Virotrap interaction partners of an N-terminal proteoform encoded by the ACTBP8 pseudogene transcript in human HEK293T cells

In Virotrap, a bait protein is fused to HIV-1 GAG, which assembles into virus-like particles that bud from the cell and carry the bait's binding partners with them. The particles are purified from the culture medium through FLAG-tagged VSV-G on their surface, using anti-FLAG beads and elution with FLAG peptide. The bait here is a shorter proteoform, starting at an alternative N-terminus, of a protein made from an ACTBP8 transcript annotated as a noncoding processed pseudogene. It is compared against particles carrying E. coli dihydrofolate reductase (eDHFR) as a neutral control bait.

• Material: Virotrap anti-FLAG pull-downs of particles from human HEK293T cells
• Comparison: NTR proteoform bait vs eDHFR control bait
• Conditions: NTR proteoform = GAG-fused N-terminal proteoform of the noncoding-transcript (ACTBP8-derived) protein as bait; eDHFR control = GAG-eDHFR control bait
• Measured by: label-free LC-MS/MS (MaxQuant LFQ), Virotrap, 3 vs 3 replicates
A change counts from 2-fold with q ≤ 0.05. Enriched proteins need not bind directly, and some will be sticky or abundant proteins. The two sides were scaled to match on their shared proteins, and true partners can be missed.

Of 1010 proteins compared, 17 were enriched.

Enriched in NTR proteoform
SNRNP40: 6.8×, 2/2 agree, q=0.04; HGS: 5.8×, 3/3 agree, q=0.0009; CTNNA1: 2.8×, 3/3 agree, q=0.02; ACIN1: 2.6×, 3/3 agree, q=0.03; ERH: 2.6×, 3/3 agree, q=0.004; STAM: 2.6×, 3/3 agree, q=0.009; GEMIN4: 2.5×, 3/3 agree, q=0.02; GMPS: 2.4×, 3/3 agree, q=0.04; RBM8A: 2.4×, 3/3 agree, q=0.02; IPO5: 2.4×, 3/3 agree, q=0.04; MARCKS: 2.3×, 3/3 agree, q=0.007; DDX20: 2.2×, 3/3 agree, q=0.02; SCRIB: 2.1×, 3/3 agree, q=0.04; GOLM1: 2.1×, 3/3 agree, q=0.006; EPB41L2: 2×, 3/3 agree, q=0.005.

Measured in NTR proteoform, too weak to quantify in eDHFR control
HDAC1: 3/3 replicates; GEMIN6: 3/3 replicates.

HGS and STAM, the two subunits of the endosomal ESCRT-0 complex, are among the most enriched proteins. Several components of the SMN complex also rise: GEMIN4 and DDX20 (Gemin3) are enriched, and GEMIN6 is detected only with this bait. Splicing-related proteins such as SNRNP40, RBM8A and ACIN1 are enriched as well; these may be indirect partners or carried along with the captured complexes.